== Whole-cell proteome of Staphylococcus aureus NCTC 8325 after DMSO vehicle exposure (rows 1–223 of 1565) ==

Staphylococcus aureus NCTC 8325 was grown for 5 h in B medium, resuspended at high density in fresh medium and exposed to DMSO alone for 1.5 h. It served as the vehicle control in a study of the antibacterial action of the kinase inhibitor sorafenib. Cells were lysed by sonication and the total protein content was digested and measured by label-free mass spectrometry.

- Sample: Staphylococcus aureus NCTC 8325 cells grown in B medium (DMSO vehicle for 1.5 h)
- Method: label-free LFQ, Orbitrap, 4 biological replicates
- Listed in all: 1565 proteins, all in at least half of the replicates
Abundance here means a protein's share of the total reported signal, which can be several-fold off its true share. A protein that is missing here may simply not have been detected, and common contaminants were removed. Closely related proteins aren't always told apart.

1. pflB – Formate acetyltransferase [3.9%]
2. tuf – Elongation factor Tu [3.7%]
3. fusA – Elongation factor G [2%]
4. SAOUHSC_01490 – DNA-binding protein HU, putative [1.7%]
5. fda – Fructose-bisphosphate aldolase class 1 [1.2%]
6. rocA – 1-pyrroline-5-carboxylate dehydrogenase [1.1%]
7. eno – Enolase [1.1%]
8. rplE – Large ribosomal subunit protein uL5 [1.1%]
9. ldh2 – L-lactate dehydrogenase 2 [0.98%]
10. sucC – Succinate--CoA ligase [ADP-forming] subunit beta [0.94%]
11. trxA – Thioredoxin [0.87%]
12. SAOUHSC_01043 – Dihydrolipoyl dehydrogenase [0.85%]
13. SAOUHSC_01041 – Pyruvate dehydrogenase E1 component subunit beta [0.75%]
14. tig – Trigger factor [0.73%]
15. atpD – ATP synthase subunit beta [0.72%]
16. SAOUHSC_01977 – UPF0342 protein SAOUHSC_01977 [0.71%]
17. rpoB – DNA-directed RNA polymerase subunit beta [0.7%]
18. SAOUHSC_02366 – Fructose-bisphosphate aldolase [0.69%]
19. rpsC – Small ribosomal subunit protein uS3 [0.68%]
20. mqo – Probable malate:quinone oxidoreductase [0.67%]
21. SAOUHSC_00795 – Glyceraldehyde-3-phosphate dehydrogenase [0.67%]
22. rplL – Large ribosomal subunit protein bL12 [0.66%]
23. dnaK – Chaperone protein DnaK [0.65%]
24. rpoC – DNA-directed RNA polymerase subunit beta' [0.65%]
25. fhs – Formate--tetrahydrofolate ligase [0.64%]
26. ackA – Acetate kinase [0.64%]
27. SAOUHSC_01337 – Transketolase [0.59%]
28. SAOUHSC_00574 – Phosphate acetyltransferase [0.58%]
29. ldh1 – L-lactate dehydrogenase 1 [0.57%]
30. qoxA – Probable quinol oxidase subunit 2 [0.57%]
31. ftsZ – Cell division protein FtsZ [0.54%]
32. SAOUHSC_01199 – 3-oxoacyl-[acyl-carrier-protein] reductase [0.54%]
33. SAOUHSC_01040 – Pyruvate dehydrogenase E1 component subunit alpha [0.53%]
34. adh – Alcohol dehydrogenase [0.52%]
35. SAOUHSC_01218 – Succinyl-CoA ligase [0.52%]
36. rpsE – Small ribosomal subunit protein uS5 [0.5%]
37. atpA – ATP synthase subunit alpha [0.5%]
38. rplA – Large ribosomal subunit protein uL1 [0.5%]
39. atl – Bifunctional autolysin [0.5%]
40. ahpC – Alkyl hydroperoxide reductase C [0.49%]
41. aldA – Putative aldehyde dehydrogenase AldA [0.49%]
42. glpK – Glycerol kinase [0.48%]
43. rplF – Large ribosomal subunit protein uL6 [0.48%]
44. pdp – Pyrimidine-nucleoside phosphorylase [0.48%]
45. SAOUHSC_01042 – Dihydrolipoamide acetyltransferase component of pyruvate dehydrogenase complex [0.48%]
46. SAOUHSC_00895 – Glutamate dehydrogenase [0.47%]
47. rpsH – Small ribosomal subunit protein uS8 [0.47%]
48. pgi – Glucose-6-phosphate isomerase [0.45%]
49. SAOUHSC_00488 – Cysteine synthase [0.45%]
50. rplU – Large ribosomal subunit protein bL21 [0.45%]
51. SAOUHSC_01347 – Aconitate hydratase [0.45%]
52. sodA – Superoxide dismutase [Mn] 1 [0.44%]
53. pyk – Pyruvate kinase [0.43%]
54. rocD – Ornithine aminotransferase [0.43%]
55. guaB – Inosine-5'-monophosphate dehydrogenase [0.42%]
56. SAOUHSC_01064 – Pyruvate carboxylase [0.42%]
57. glpD – Aerobic glycerol-3-phosphate dehydrogenase [0.42%]
58. rplV – Large ribosomal subunit protein uL22 [0.42%]
59. tsf – Elongation factor Ts [0.41%]
60. rpsB – Small ribosomal subunit protein uS2 [0.4%]
61. glmS – Glutamine--fructose-6-phosphate aminotransferase [isomerizing] [0.39%]
62. SAOUHSC_01819 – Putative universal stress protein SAOUHSC_01819 [0.37%]
63. rplK – Large ribosomal subunit protein uL11 [0.37%]
64. groEL – Chaperonin GroEL [0.37%]
65. SAOUHSC_01493 – Small ribosomal subunit protein bS1 [0.36%]
66. pgk – Phosphoglycerate kinase [0.36%]
67. gatB – Aspartyl/glutamyl-tRNA(Asn/Gln) amidotransferase subunit B [0.36%]
68. rplY – 50S ribosomal protein L25 [0.35%]
69. SAOUHSC_00906 – Uncharacterized protein SAOUHSC_00906 [0.35%]
70. SAOUHSC_01029 – Phosphoenolpyruvate-protein phosphotransferase [0.34%]
71. rplJ – Large ribosomal subunit protein uL10 [0.34%]
72. SAOUHSC_01287 – Glutamine synthetase [0.34%]
73. rpmD – Large ribosomal subunit protein uL30 [0.33%]
74. infB – Translation initiation factor IF-2 [0.33%]
75. rpsF – Small ribosomal subunit protein bS6 [0.33%]
76. rplB – Large ribosomal subunit protein uL2 [0.33%]
77. SAOUHSC_00532 – Putative pyridoxal phosphate-dependent acyltransferase [0.33%]
78. pckA – Phosphoenolpyruvate carboxykinase (ATP) [0.33%]
79. isaA – Probable transglycosylase IsaA [0.33%]
80. rpsG – Small ribosomal subunit protein uS7 [0.33%]
81. rplO – Large ribosomal subunit protein uL15 [0.32%]
82. SAOUHSC_02425 – UPF0457 protein SAOUHSC_02425 [0.32%]
83. SAOUHSC_02577 – Putative 2-hydroxyacid dehydrogenase SAOUHSC_02577 [0.32%]
84. SAOUHSC_01901 – Transaldolase [0.32%]
85. ald2 – Alanine dehydrogenase 2 [0.32%]
86. floA – Flotillin-like protein FloA [0.32%]
87. SAOUHSC_01605 – 6-phosphogluconate dehydrogenase, decarboxylating [0.31%]
88. gcvH – Glycine cleavage system H protein [0.3%]
89. upp – Uracil phosphoribosyltransferase [0.29%]
90. SAOUHSC_00878 – Type II NADH:quinone oxidoreductase [0.29%]
91. rplD – Large ribosomal subunit protein uL4 [0.29%]
92. acpP – Acyl carrier protein [0.29%]
93. rplM – Large ribosomal subunit protein uL13 [0.28%]
94. SAOUHSC_00951 – Putative phosphoesterase SAOUHSC_00951 [0.26%]
95. gatA – Glutamyl-tRNA(Gln) amidotransferase subunit A [0.26%]
96. rpsI – Small ribosomal subunit protein uS9 [0.26%]
97. ssaA2 – Staphylococcal secretory antigen ssaA2 [0.26%]
98. ileS – Isoleucine--tRNA ligase [0.25%]
99. clpC – ATP-dependent Clp protease ATP-binding subunit ClpC [0.25%]
100. ftnA – Bacterial non-heme ferritin [0.24%]
101. SAOUHSC_00535 – Uncharacterized epimerase/dehydratase SAOUHSC_00535 [0.24%]
102. folD – Bifunctional protein FolD [0.24%]
103. rpsP – Small ribosomal subunit protein bS16 [0.24%]
104. SAOUHSC_01850 – Catabolite control protein A [0.23%]
105. SAOUHSC_02933 – Betaine-aldehyde dehydrogenase [0.23%]
106. codY – Global transcriptional regulator CodY [0.23%]
107. tarI – Ribitol-5-phosphate cytidylyltransferase 1 [0.22%]
108. asnS – Asparagine--tRNA ligase [0.22%]
109. tdcB – L-threonine dehydratase catabolic TdcB [0.22%]
110. rpoA – DNA-directed RNA polymerase subunit alpha [0.22%]
111. rpsM – Small ribosomal subunit protein uS13 [0.22%]
112. gltX – Glutamate--tRNA ligase [0.22%]
113. ppaC – Probable manganese-dependent inorganic pyrophosphatase [0.21%]
114. glyQS – Glycine--tRNA ligase [0.21%]
115. frr – Ribosome-recycling factor [0.21%]
116. SAOUHSC_02860 – HMG-CoA synthase, putative [0.21%]
117. SAOUHSC_00536 – Branched-chain-amino-acid aminotransferase [0.21%]
118. rplC – Large ribosomal subunit protein uL3 [0.21%]
119. efp – Elongation factor P [0.21%]
120. SAOUHSC_00336 – Probable acetyl-CoA acyltransferase [0.21%]
121. tpiA – Triosephosphate isomerase [0.21%]
122. SAOUHSC_00937 – Oligopeptidase F [0.21%]
123. SAOUHSC_01794 – Glyceraldehyde-3-phosphate dehydrogenase [0.2%]
124. rpsS – Small ribosomal subunit protein uS19 [0.2%]
125. SAOUHSC_01814 – UspA domain-containing protein [0.2%]
126. rpmC – Large ribosomal subunit protein uL29 [0.2%]
127. SAOUHSC_01104 – succinate dehydrogenase [0.2%]
128. deoD – Purine nucleoside phosphorylase DeoD-type [0.2%]
129. serS – Serine--tRNA ligase [0.19%]
130. menB – 1,4-dihydroxy-2-naphthoyl-CoA synthase [0.19%]
131. rplW – Large ribosomal subunit protein uL23 [0.19%]
132. SAOUHSC_01855 – UPF0478 protein SAOUHSC_01855 [0.18%]
133. sodM – Superoxide dismutase [Mn/Fe] 2 [0.18%]
134. tpx – Probable thiol peroxidase [0.18%]
135. SAOUHSC_00847 – ABC transporter, ATP-binding protein, putative [0.18%]
136. katA – Catalase [0.18%]
137. SAOUHSC_00921 – 3-oxoacyl-[acyl-carrier-protein] synthase 2 [0.18%]
138. pdxS – Pyridoxal 5'-phosphate synthase subunit PdxS [0.18%]
139. sbi – Immunoglobulin-binding protein Sbi [0.18%]
140. SAOUHSC_01884 – proline dehydrogenase [0.18%]
141. rpsD – Small ribosomal subunit protein uS4 [0.18%]
142. gcvT – Aminomethyltransferase [0.17%]
143. SAOUHSC_02820 – ABC transporter domain-containing protein [0.17%]
144. pnp – Polyribonucleotide nucleotidyltransferase [0.17%]
145. SAOUHSC_00835 – Arsenate reductase [0.17%]
146. SAOUHSC_01868 – Putative dipeptidase SAOUHSC_01868 [0.17%]
147. rplQ – Large ribosomal subunit protein bL17 [0.17%]
148. ezrA – Septation ring formation regulator EzrA [0.17%]
149. metG – Methionine--tRNA ligase [0.17%]
150. mgrA – HTH-type transcriptional regulator MgrA [0.17%]
151. SAOUHSC_00204 – nitric oxide dioxygenase [0.17%]
152. odhA – 2-oxoglutarate dehydrogenase E1 component [0.17%]
153. rpsK – Small ribosomal subunit protein uS11 [0.17%]
154. pyrG – CTP synthase [0.17%]
155. hemL1 – Glutamate-1-semialdehyde 2,1-aminomutase 1 [0.17%]
156. qoxB – Probable quinol oxidase subunit 1 [0.16%]
157. SAOUHSC_01198 – Malonyl CoA-acyl carrier protein transacylase [0.16%]
158. rplI – Large ribosomal subunit protein bL9 [0.16%]
159. thrS – Threonine--tRNA ligase [0.16%]
160. clpP – ATP-dependent Clp protease proteolytic subunit [0.16%]
161. ftsH – ATP-dependent zinc metalloprotease FtsH [0.16%]
162. gcvPB – Probable glycine dehydrogenase (decarboxylating) subunit 2 [0.16%]
163. hpf – Ribosome hibernation promotion factor [0.16%]
164. glmM – Phosphoglucosamine mutase [0.16%]
165. gcvPA – Probable glycine dehydrogenase (decarboxylating) subunit 1 [0.15%]
166. SAOUHSC_01430 – PTS system glucose-specific EIIA component [0.15%]
167. adk – Adenylate kinase [0.15%]
168. lysS – Lysine--tRNA ligase [0.15%]
169. rplN – Large ribosomal subunit protein uL14 [0.15%]
170. SAOUHSC_00002 – DNA polymerase III subunit beta [0.15%]
171. SAOUHSC_00891 – Putative peptidyl-prolyl cis-trans isomerase [0.15%]
172. SAOUHSC_01193 – Uncharacterized protein SAOUHSC_01193 [0.15%]
173. prs – Ribose-phosphate pyrophosphokinase [0.14%]
174. SAOUHSC_02830 – D-lactate dehydrogenase [0.14%]
175. sarA – Transcriptional regulator SarA [0.14%]
176. rpmA – Large ribosomal subunit protein bL27 [0.14%]
177. SAOUHSC_01801 – Isocitrate dehydrogenase [0.14%]
178. ald1 – Alanine dehydrogenase 1 [0.14%]
179. SAOUHSC_01987 – Glucosamine-6-phosphate isomerase [0.14%]
180. guaA – GMP synthase [glutamine-hydrolyzing] [0.14%]
181. SAOUHSC_00834 – Thioredoxin, putative [0.14%]
182. odhB – Dihydrolipoyllysine-residue succinyltransferase component of 2-oxoglutarate dehydrogenase complex [0.14%]
183. cshA – DEAD-box ATP-dependent RNA helicase CshA [0.14%]
184. rot – HTH-type transcriptional regulator rot [0.13%]
185. plsX – Phosphate acyltransferase [0.13%]
186. SAOUHSC_01810 – NADP-dependent malic enzyme, putative [0.13%]
187. SAOUHSC_00371 – General stress protein 17M-like domain-containing protein [0.13%]
188. SAOUHSC_01105 – succinate dehydrogenase [0.13%]
189. rnj1 – Ribonuclease J 1 [0.13%]
190. argS – Arginine--tRNA ligase [0.13%]
191. SAOUHSC_00284 – 5'-nucleotidase, lipoprotein e(P4) family [0.13%]
192. SAOUHSC_00742 – Ribonucleoside-diphosphate reductase [0.13%]
193. SAOUHSC_00675 – Probable transcriptional regulatory protein SAOUHSC_00675 [0.13%]
194. SAOUHSC_00634 – ABC transporter, substrate-binding protein, putative [0.13%]
195. valS – Valine--tRNA ligase [0.13%]
196. SAOUHSC_00153 – Alpha-keto-acid decarboxylase [0.13%]
197. ftsA – Cell division protein FtsA [0.13%]
198. deoB – Phosphopentomutase [0.13%]
199. secA1 – Protein translocase subunit SecA 1 [0.13%]
200. SAOUHSC_01028 – Phosphocarrier protein HPr [0.12%]
201. SAOUHSC_00851 – Iron-sulfur cluster assembly SufBD family protein SAOUHSC_00851 [0.12%]
202. SAOUHSC_01362 – Tautomerase [0.12%]
203. deoC – Deoxyribose-phosphate aldolase [0.12%]
204. SAOUHSC_01392 – ABC transporter, ATP-binding protein, putative [0.12%]
205. SAOUHSC_02150 – Thioredoxin family protein [0.12%]
206. asp23 – Alkaline shock protein 23 [0.12%]
207. SAOUHSC_01467 – Penicillin-binding protein 2 [0.12%]
208. gpmI – 2,3-bisphosphoglycerate-independent phosphoglycerate mutase [0.12%]
209. pfkA – ATP-dependent 6-phosphofructokinase [0.11%]
210. ndk – Nucleoside diphosphate kinase [0.11%]
211. esxA – Type VII secretion system extracellular protein A [0.11%]
212. fabH – Beta-ketoacyl-[acyl-carrier-protein] synthase III [0.11%]
213. hutU – Urocanate hydratase [0.11%]
214. rnj2 – Ribonuclease J 2 [0.11%]
215. clpX – ATP-dependent Clp protease ATP-binding subunit ClpX [0.11%]
216. ychF – Ribosome-binding ATPase YchF [0.11%]
217. ddl – D-alanine--D-alanine ligase [0.11%]
218. leuS – Leucine--tRNA ligase [0.11%]
219. SAOUHSC_01158 – DivIVA domain-containing protein [0.1%]
220. ahpF – Alkyl hydroperoxide reductase subunit F [0.1%]
221. SAOUHSC_02158 – Aminotransferase class I/classII large domain-containing protein [0.1%]
222. alaS – Alanine--tRNA ligase [0.1%]
223. greA – Transcription elongation factor GreA [0.1%]

The most abundant proteins are the core machinery of a growing bacterium: elongation factors Tu and G, the nucleoid protein HU, glycolytic enzymes and ribosomal proteins. Formate acetyltransferase (pflB), lactate dehydrogenases, alcohol dehydrogenase and acetate kinase rank high alongside the pyruvate dehydrogenase subunits. This fits cells at high density that are partly relying on fermentation.